**LOC123112155 formate--tetrahydrofolate ligase, Triticum aestivum**

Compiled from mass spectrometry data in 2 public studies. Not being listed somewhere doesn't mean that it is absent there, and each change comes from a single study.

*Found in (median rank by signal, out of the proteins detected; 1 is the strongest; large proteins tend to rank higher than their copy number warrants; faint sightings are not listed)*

  leaf	#1300 of 4100 (1 study)
  root	#2200 of 6100 (1 study)

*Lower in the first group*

  drought (20% PEG-6000, 8 days) vs control [leaves of hydroponically grown wheat seedlings (cultivar Leningradskaya 6)]: 2× (n=3)